Proteins in human blood plasma before immunoglobulin purification

Untreated human blood plasma was digested with trypsin and analysed by label-free proteomics. It was the starting material in a study developing an antibody N-glycosylation profiling method, where proteomics was used to check how well immunoglobulins were captured by bead-based affinity purification.

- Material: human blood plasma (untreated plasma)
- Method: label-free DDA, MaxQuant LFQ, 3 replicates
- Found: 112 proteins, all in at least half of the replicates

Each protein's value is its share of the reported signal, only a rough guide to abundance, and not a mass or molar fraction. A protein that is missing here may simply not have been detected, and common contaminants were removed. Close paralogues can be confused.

gene	protein name	share (%)	found in
ALB	Albumin	59	3/3
IGHG3	Immunoglobulin heavy constant gamma 3	5.5	3/3
IGHG1	Immunoglobulin gamma-1 heavy chain	4.4	3/3
APOA1	Apolipoprotein A-I	2.9	3/3
IGHG2	Immunoglobulin heavy constant gamma 2	2.4	3/3
IGLC2/IGLC3/IGLC6	Immunoglobulin lambda constant 2	2	3/3
P0DOX7	Immunoglobulin kappa light chain	2	3/3
TF	Serotransferrin	1.9	3/3
SERPINA1	Alpha-1-antitrypsin	1.6	3/3
IGLL5/IGLC1	Immunoglobulin lambda-1 light chain	1.3	3/3
IGHA1	Immunoglobulin heavy constant alpha 1	1.1	3/3
HP	Haptoglobin	1.1	3/3
APOA2	Apolipoprotein A-II	1	3/3
IGKC	Immunoglobulin kappa constant	0.97	3/3
FGA	Fibrinogen alpha chain	0.92	3/3
HPX	Hemopexin	0.78	3/3
ORM1	Alpha-1-acid glycoprotein 1	0.61	3/3
TTR	Transthyretin	0.61	3/3
A2M	Alpha-2-macroglobulin	0.61	3/3
FGG	Fibrinogen gamma chain	0.6	3/3
IGHM	Immunoglobulin heavy constant mu	0.54	3/3
AHSG	Alpha-2-HS-glycoprotein	0.52	3/3
FGB	Fibrinogen beta chain	0.47	3/3
C3	Complement C3	0.44	3/3
IGKV2-29	Immunoglobulin kappa variable 2-29	0.31	3/3
GC	Vitamin D-binding protein	0.27	3/3
APOC3	Apolipoprotein C-III	0.26	3/3
CP	Ceruloplasmin	0.26	3/3
IGHG4	Immunoglobulin heavy constant gamma 4	0.25	3/3
APOC1	Apolipoprotein C-I	0.22	3/3
CLU	Clusterin	0.19	3/3
ITIH2	Inter-alpha-trypsin inhibitor heavy chain H2	0.17	3/3
APOH	Beta-2-glycoprotein 1	0.17	3/3
ORM2	Alpha-1-acid glycoprotein 2	0.17	3/3
KNG1	Kininogen-1	0.16	3/3
ITIH1	Inter-alpha-trypsin inhibitor heavy chain H1	0.14	3/3
PLG	Plasminogen	0.14	3/3
SERPINC1	Antithrombin-III	0.14	3/3
SERPINA3	Alpha-1-antichymotrypsin	0.13	3/3
IGKV3-11/IGKV3D-11	Immunoglobulin kappa variable 3-11	0.13	3/3
IGKV3-20	Immunoglobulin kappa variable 3-20	0.12	2/3
C4B	Complement C4-B	0.12	3/3
SERPING1	Plasma protease C1 inhibitor	0.12	3/3
VTN	Vitronectin	0.11	3/3
APOD	Apolipoprotein D	0.1	3/3
F2	Prothrombin	0.1	3/3
A1BG	Alpha-1B-glycoprotein	0.1	3/3
ITIH4	Inter-alpha-trypsin inhibitor heavy chain H4	0.098	3/3
CFH	Complement factor H	0.097	3/3
HRG	Histidine-rich glycoprotein	0.093	3/3
APOB	Apolipoprotein B-100	0.091	3/3
GSN	Gelsolin	0.088	3/3
JCHAIN	Immunoglobulin J chain	0.084	3/3
HBB	Hemoglobin subunit beta	0.083	3/3
CFB	Complement factor B	0.081	3/3
APOC2	Apolipoprotein C-II	0.079	3/3
AMBP	Protein AMBP	0.076	3/3
IGKV4-1	Immunoglobulin kappa variable 4-1	0.076	3/3
P0DOX2	Immunoglobulin alpha-2 heavy chain	0.072	3/3
PON1	Serum paraoxonase/arylesterase 1	0.068	3/3
HBA1	Hemoglobin subunit alpha	0.063	3/3
APOA4	Apolipoprotein A-IV	0.053	3/3
APOE	Apolipoprotein E	0.052	3/3
APCS	Serum amyloid P-component	0.05	3/3
CD5L	CD5 antigen-like	0.048	3/3
AGT	Angiotensinogen	0.048	3/3
SERPINF2	Alpha-2-antiplasmin	0.046	3/3
SERPIND1	Heparin cofactor 2	0.046	3/3
AFM	Afamin	0.043	3/3
IGKV2-28/IGKV2D-28	Immunoglobulin kappa variable 2-28	0.042	2/3
FN1	Fibronectin	0.042	3/3
APOM	Apolipoprotein M	0.041	3/3
IGHV3-7/IGHV3-21/IGHV3-48/…	Immunoglobulin heavy variable 3-7	0.038	2/3
C9	Complement component C9	0.037	3/3
HPR	Haptoglobin-related protein	0.031	3/3
C5	Complement C5	0.027	3/3
SERPINA6	Corticosteroid-binding globulin	0.027	3/3
C8A	Complement component C8 alpha chain	0.026	3/3
C4BPA	C4b-binding protein alpha chain	0.026	3/3
IGHV4-34/IGHV4-38-2/IGHV4-30-4/…	Immunoglobulin heavy variable 4-34	0.024	2/3
IGHV5-51	Immunoglobulin heavy variable 5-51	0.024	3/3
RBP4	Retinol-binding protein 4	0.023	2/3
PGLYRP2	N-acetylmuramoyl-L-alanine amidase	0.023	3/3
C7	Complement component C7	0.021	3/3
AZGP1	Zinc-alpha-2-glycoprotein	0.021	3/3
CFI	Complement factor I	0.021	3/3
KLKB1	Plasma kallikrein	0.02	3/3
PPBP	Platelet basic protein	0.02	3/3
SERPINF1	Pigment epithelium-derived factor	0.019	3/3
C8G	Complement component C8 gamma chain	0.018	3/3
CPN2	Carboxypeptidase N subunit 2	0.016	3/3
APOL1	Apolipoprotein L1	0.016	3/3
LUM	Lumican	0.015	3/3
SERPINA7	Thyroxine-binding globulin	0.015	3/3
GPX3	Glutathione peroxidase 3	0.013	3/3
CFHR1	Complement factor H-related protein 1	0.013	3/3
LRG1	Leucine-rich alpha-2-glycoprotein	0.012	3/3
ITIH3	Inter-alpha-trypsin inhibitor heavy chain H3	0.011	3/3
CLEC3B	Tetranectin	0.011	3/3
F12	Coagulation factor XII	0.011	3/3
C8B	Complement component C8 beta chain	0.01	3/3
C6	Complement component C6	0.0088	3/3
ACTB/ACTG1	Actin, cytoplasmic 1	0.0085	3/3
SELENOP	Selenoprotein P	0.0076	3/3
SERPINA4	Kallistatin	0.0074	3/3
IGHV1-18	Immunoglobulin heavy variable 1-18	0.0074	2/3
IGKV1-12/IGKV1D-12	Immunoglobulin kappa variable 1-12	0.0071	2/3
FBLN1	Fibulin-1	0.0055	3/3
C2	Complement C2	0.0037	2/3
HABP2	Factor VII-activating protease	0.0034	2/3
C1QB	Complement C1q subcomponent subunit B	0.002	2/3
C1R	Complement C1r subcomponent	0.0007	3/3

Albumin leads by a wide margin, followed by immunoglobulin heavy and light chains, apolipoprotein A-I, transferrin and alpha-1-antitrypsin, as expected for plasma. Values are each protein's share of the total intensity in the sample, not absolute amounts. IgG subclasses share many tryptic peptides, so how signal is split among IGHG1, IGHG2, IGHG3 and IGHG4 depends on peptide assignment and may not reflect their true relative amounts.